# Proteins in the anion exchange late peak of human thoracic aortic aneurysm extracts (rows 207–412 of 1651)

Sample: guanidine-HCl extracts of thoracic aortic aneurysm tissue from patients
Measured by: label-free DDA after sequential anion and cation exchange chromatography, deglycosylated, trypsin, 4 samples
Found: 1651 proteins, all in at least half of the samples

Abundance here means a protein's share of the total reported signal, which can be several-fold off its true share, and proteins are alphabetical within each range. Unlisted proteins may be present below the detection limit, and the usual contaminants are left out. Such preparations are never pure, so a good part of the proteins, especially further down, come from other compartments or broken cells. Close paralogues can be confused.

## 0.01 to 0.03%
gene	protein	known_location
ACTR3	Actin-related protein 3	cytoplasm and cytoskeleton
AKR1A1	Aldo-keto reductase family 1 member A1	cytoplasm and cytosol
AKR1C3	Aldo-keto reductase family 1 member C3	cytoplasm
ALDH1B1	Aldehyde dehydrogenase X, mitochondrial	mitochondrion
ALDH2	Aldehyde dehydrogenase, mitochondrial	mitochondrion
AMBP	Protein AMBP	secreted and endoplasmic reticulum
ANG	Angiogenin	secreted and nucleus
ANXA11	Annexin A11	cytoplasm and melanosome
ANXA4	Annexin A4	zymogen granule membrane
AP2B1	AP-2 complex subunit beta	cell membrane and membrane
APP	Amyloid-beta precursor protein	cell membrane and membrane
ARHGAP1	Rho GTPase-activating protein 1	cytoplasm
ARHGDIA	Rho GDP-dissociation inhibitor 1	cytoplasm
ARPC1B	Actin-related protein 2/3 complex subunit 1B	cytoplasm and cytoskeleton
ASPN	Asporin	secreted and extracellular space
C1QB	Complement C1q subcomponent subunit B	secreted and cell surface
C1QC	Complement C1q subcomponent subunit C	secreted and cell surface
C5	Complement C5	secreted and target cell membrane
C9	Complement component C9	secreted and target cell membrane
CA2	Carbonic anhydrase 2	cytoplasm and cell membrane
CAND1	Cullin-associated NEDD8-dissociated protein 1	cytoplasm and nucleus
CAPN2	Calpain-2 catalytic subunit	cytoplasm and cell membrane
CAPZA2	F-actin-capping protein subunit alpha-2	
CAPZB	F-actin-capping protein subunit beta	cytoplasm and cytoskeleton
CAT	Catalase	peroxisome
CAV1	Caveolin-1	Golgi and cell membrane
CBR1	Carbonyl reductase [NADPH] 1	cytoplasm
CCN5	CCN family member 5	secreted
CCT8	T-complex protein 1 subunit theta	cytoplasm and cytoskeleton
CD109	CD109 antigen	cell membrane
CDH13	Cadherin-13	cell membrane and cytoplasm
CFB	Complement factor B	secreted and cell surface
CLIC1	Chloride intracellular channel protein 1	nucleus and cytoplasm
CLIC4	Chloride intracellular channel protein 4	cytoplasm and cytoskeleton
COMP	Cartilage oligomeric matrix protein	secreted and extracellular space
CORO1C	Coronin-1C	cell membrane and cell projection
CTNNA1	Catenin alpha-1	cytoplasm and cytoskeleton
CTTN	Src substrate cortactin	cytoplasm and cytoskeleton
CYB5R3	NADH-cytochrome b5 reductase 3	endoplasmic reticulum and mitochondrion
DBN1	Drebrin	cytoplasm and cell projection
DCTN1	Dynactin subunit 1	cytoplasm and cytoskeleton
DCTN2	Dynactin subunit 2	cytoplasm and cytoskeleton
DEFA3/DEFA1	Neutrophil defensin 3	secreted
DSP	Desmoplakin	cell junction and desmosome
EEF1D	Elongation factor 1-delta	nucleus
EEF1G	Elongation factor 1-gamma	
EFEMP2	EGF-containing fibulin-like extracellular matrix protein 2	secreted and extracellular space
EHD3	EH domain-containing protein 3	recycling endosome membrane and cell membrane
EIF4A1	Eukaryotic initiation factor 4A-I	cytoplasm and perinuclear region
ESD	S-formylglutathione hydrolase	cytoplasm and cytoplasmic vesicle
F13A1	Coagulation factor XIII A chain	cytoplasm and secreted
F9	Coagulation factor IX	secreted
FBLN2	Fibulin-2	secreted and extracellular space
FBN1	Fibrillin-1	secreted and extracellular space
FHL2	Four and a half LIM domains protein 2	cytoplasm and nucleus
FLII	Protein flightless-1 homolog	nucleus and cytoplasm
FLNB	Filamin-B	cytoplasm and cell cortex
GDI1	Rab GDP dissociation inhibitor alpha	cytoplasm and Golgi
GPC1	Glypican-1	cell membrane and endosome
GPC4	Glypican-4	cell membrane and secreted
GPI	Glucose-6-phosphate isomerase	cytoplasm and secreted
H2AC18/H2AC11/H2AC14/…	Histone H2A type 2-A	nucleus and chromosome
H3-3A/H3C1/H3C15/…	Histone H3.3	nucleus and chromosome
HABP2	Factor VII-activating protease	secreted
HNRNPA1/HNRNPA1L3/HNRNPA1L2	Heterogeneous nuclear ribonucleoprotein A1	nucleus and cytoplasm
HNRNPC/HNRNPCL1/HNRNPCL3/…	Heterogeneous nuclear ribonucleoproteins C1/C2	nucleus
HSPA2	Heat shock-related 70 kDa protein 2	cytoplasm and cytoskeleton
HSPB6	Heat shock protein beta-6	cytoplasm and nucleus
ITGAV	Integrin alpha-V	cell membrane and cell junction
ITIH1	Inter-alpha-trypsin inhibitor heavy chain H1	secreted
ITIH4	Inter-alpha-trypsin inhibitor heavy chain H4	secreted
JUP	Junction plakoglobin	cell junction and adherens junction
KANK2	KN motif and ankyrin repeat domain-containing protein 2	cytoplasm and mitochondrion
KPNB1	Importin subunit beta-1	cytoplasm and nucleus
LAMB2	Laminin subunit beta-2	secreted and extracellular space
LAMC1	Laminin subunit gamma-1	secreted and extracellular space
LMNB2	Lamin-B2	nucleus
MDH1	Malate dehydrogenase, cytoplasmic	cytoplasm and cytosol
MDH2	Malate dehydrogenase, mitochondrial	mitochondrion
MEGF6	Multiple epidermal growth factor-like domains protein 6	secreted
MVP	Major vault protein	cytoplasm and nucleus
MYL12B/MYL12A	Myosin regulatory light chain 12B	
MYO1C	Unconventional myosin-Ic	cytoplasm and nucleus
MYO1D	Unconventional myosin-Id	cytoplasm and perikaryon
MYOF	Myoferlin	cell membrane and nucleus
NIBAN1	Protein Niban 1	cytoplasm and membrane
NID1	Nidogen-1	secreted and extracellular space
NID2	Nidogen-2	secreted and extracellular space
NPM1	Nucleophosmin	nucleus and nucleolus
OMD	Osteomodulin	secreted and extracellular space
P4HB	Protein disulfide-isomerase	endoplasmic reticulum and melanosome
PACSIN2	Protein kinase C and casein kinase substrate in neurons protein 2	cytoplasm and cytoskeleton
PCYOX1	Prenylcysteine oxidase 1	lysosome
PDCD6IP	Programmed cell death 6-interacting protein	cytoplasm and cytosol
PDIA3	Protein disulfide-isomerase A3	endoplasmic reticulum and melanosome
PDLIM3	PDZ and LIM domain protein 3	cytoplasm and myofibril
PDLIM5	PDZ and LIM domain protein 5	postsynaptic density and presynapse
PFKP	ATP-dependent 6-phosphofructokinase, platelet type	cytoplasm
PFN1	Profilin-1	cytoplasm and cytoskeleton
PGLYRP2	N-acetylmuramoyl-L-alanine amidase	secreted and membrane
PGM1	Phosphoglucomutase-1	cytoplasm
PLA2G2A	Phospholipase A2, membrane associated	secreted and cell membrane
PLG	Plasminogen	secreted
PPP1CB/PPP1CA/PPP1CC	Serine/threonine-protein phosphatase PP1-beta catalytic subunit	cytoplasm and nucleus
PPP1R21	Protein phosphatase 1 regulatory subunit 21	early endosome
PPP2R1A	Serine/threonine-protein phosphatase 2A 65 kDa regulatory subunit A alpha isoform	cytoplasm and nucleus
PRDX2	Peroxiredoxin-2	cytoplasm
PRDX6	Peroxiredoxin-6	cytoplasm and lysosome
PRKAR2A	cAMP-dependent protein kinase type II-alpha regulatory subunit	cytoplasm and cell membrane
PRKCSH	Glucosidase 2 subunit beta	endoplasmic reticulum
PRKG1	cGMP-dependent protein kinase 1	cytoplasm
PROS1	Vitamin K-dependent protein S	secreted
PURA	Transcriptional activator protein Pur-alpha	nucleus
RAN	GTP-binding nuclear protein Ran	nucleus and cytoplasm
RAP1A	Ras-related protein Rap-1A	cell membrane and cytoplasm
RHOA	Transforming protein RhoA	cell membrane and cytoplasm
RPL22	Large ribosomal subunit protein eL22	cytoplasm
RPL30	Large ribosomal subunit protein eL30	cytoplasm
RPS3	Small ribosomal subunit protein uS3	cytoplasm and nucleus
RPSA/RPSA2	Small ribosomal subunit protein uS2	cell membrane and cytoplasm
RRAS	Ras-related protein R-Ras	cell membrane
RSU1	Ras suppressor protein 1	
SELENBP1	Methanethiol oxidase	nucleus and cytoplasm
SEPTIN11	Septin-11	cytoplasm and cytoskeleton
SEPTIN2	Septin-2	cytoplasm and cytoskeleton
SEPTIN7	Septin-7	cytoplasm and chromosome
SERPINF1	Pigment epithelium-derived factor	secreted and melanosome
SFRP1	Secreted frizzled-related protein 1	secreted
SLPI	Antileukoproteinase	secreted
SORBS1	Sorbin and SH3 domain-containing protein 1	cell junction and adherens junction
SPARCL1	SPARC-like protein 1	secreted and extracellular space
SPON1	Spondin-1	secreted and extracellular space
SPTA1	Spectrin alpha chain, erythrocytic 1	cytoplasm and cytoskeleton
SRPX2	Sushi repeat-containing protein SRPX2	secreted and cytoplasm
SYNPO2	Synaptopodin-2	nucleus and cytoplasm
TALDO1	Transaldolase	nucleus and cytoplasm
TES	Testin	cytoplasm and cell junction
THBS1	Thrombospondin-1	secreted and cell surface
THBS2	Thrombospondin-2	
TLN2	Talin-2	cytoplasm and cell junction
TNC	Tenascin	secreted and extracellular space
TPM4	Tropomyosin alpha-4 chain	cytoplasm and cytoskeleton
TUBA1A/TUBA3D/TUBA3C/…	Tubulin alpha-1A chain	cytoplasm and cytoskeleton
USP5	Ubiquitin carboxyl-terminal hydrolase 5	cytoplasm and stress granule
UTRN	Utrophin	postsynaptic cell membrane and cytoplasm
VAT1	Synaptic vesicle membrane protein VAT-1 homolog	cytoplasm and mitochondrion
VPS35	Vacuolar protein sorting-associated protein 35	cytoplasm and membrane
YWHAB	14-3-3 protein beta/alpha	cytoplasm and melanosome
YWHAE	14-3-3 protein epsilon	nucleus and cytoplasm
YWHAG	14-3-3 protein gamma	cytoplasm and cytosol
YWHAQ	14-3-3 protein theta	cytoplasm
ZYX	Zyxin	cytoplasm and cytoskeleton

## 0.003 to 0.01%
symbol	name	known_location
ALDOC	Fructose-bisphosphate aldolase C	
APOB	Apolipoprotein B-100	cytoplasm and secreted
ARPC4	Actin-related protein 2/3 complex subunit 4	cytoplasm and cytoskeleton
BCAM	Basal cell adhesion molecule	cell membrane
C1R	Complement C1r subcomponent	secreted and cell surface
C1S	Complement C1s subcomponent	secreted and cell surface
CD9	CD9 antigen	cell membrane and membrane
CORO1B	Coronin-1B	cytoplasm and cytoskeleton
CPNE3	Copine-3	nucleus and cytoplasm
DAG1	Dystroglycan 1	secreted and extracellular space
DDX39B/DDX39A	Spliceosome RNA helicase DDX39B	nucleus and cytoplasm
DLD	Dihydrolipoyl dehydrogenase, mitochondrial	mitochondrion and nucleus
EDIL3	EGF-like repeat and discoidin I-like domain-containing protein 3	secreted
ENO2	Gamma-enolase	cytoplasm and cell membrane
F2	Prothrombin	secreted and extracellular space
FGL2	Fibroleukin	secreted
G6PD	Glucose-6-phosphate 1-dehydrogenase	cytoplasm and cytosol
GNAI2	Guanine nucleotide-binding protein G(i) subunit alpha-2	cytoplasm and cytoskeleton
GNB2	Guanine nucleotide-binding protein G(I)/G(S)/G(T) subunit beta-2	cytoplasm and perinuclear region
GSTO1	Glutathione S-transferase omega-1	cytoplasm and cytosol
HADHA	Trifunctional enzyme subunit alpha, mitochondrial	mitochondrion
HBG2	Hemoglobin subunit gamma-2	
HNRNPK	Heterogeneous nuclear ribonucleoprotein K	cytoplasm and nucleus
HSPA4	Heat shock 70 kDa protein 4	cytoplasm
HYOU1	Hypoxia up-regulated protein 1	endoplasmic reticulum
IGHG4	Immunoglobulin heavy constant gamma 4	secreted and cell membrane
IGHV3OR16-9	Immunoglobulin heavy variable 3/OR16-9 (non-functional)	
IGKV3-20	Immunoglobulin kappa variable 3-20	secreted and cell membrane
KCTD12	BTB/POZ domain-containing protein KCTD12	presynaptic cell membrane and postsynaptic cell membrane
LIMS1	LIM and senescent cell antigen-like-containing domain protein 1	cell junction and focal adhesion
LIMS2	LIM and senescent cell antigen-like-containing domain protein 2	nucleus and cell junction
LRRC37A3/LRRC37A/LRRC37A2	Leucine-rich repeat-containing protein 37A3	membrane
LTA4H	Leukotriene A-4 hydrolase	cytoplasm
MAOB	Amine oxidase [flavin-containing] B	mitochondrion
NUCB1	Nucleobindin-1	Golgi and cytoplasm
PDLIM1	PDZ and LIM domain protein 1	cytoplasm and cytoskeleton
PLTP	Phospholipid transfer protein	secreted and nucleus
RAC1/RAC3/RAC2	Ras-related C3 botulinum toxin substrate 1	cell membrane and melanosome
RACK1	Small ribosomal subunit protein RACK1	cell membrane and cytoplasm
SERPINB6	Serpin B6	cytoplasm
SERPINH1	Serpin H1	endoplasmic reticulum
SORBS2	Sorbin and SH3 domain-containing protein 2	cytoplasm and perinuclear region
SPTB	Spectrin beta chain, erythrocytic	cytoplasm and cytoskeleton
SRPX	Sushi repeat-containing protein SRPX	cell surface
ST13/ST13P5/ST13P4	Hsc70-interacting protein	cytoplasm
STAB1	Stabilin-1	membrane
SYNPO	Synaptopodin	cytoplasm and cytoskeleton
TUBB2A/TUBB2B	Tubulin beta-2A chain	cytoplasm and cytoskeleton
TUBB8	Tubulin beta-8 chain	cytoplasm and cytoskeleton
TXNRD1	Thioredoxin reductase 1, cytoplasmic	cytoplasm and nucleus
UGP2	UTP--glucose-1-phosphate uridylyltransferase	cytoplasm
WASL	Actin nucleation-promoting factor WASL	cytoplasm and cytoskeleton
XRCC6	X-ray repair cross-complementing protein 6	nucleus and chromosome
YWHAH	14-3-3 protein eta	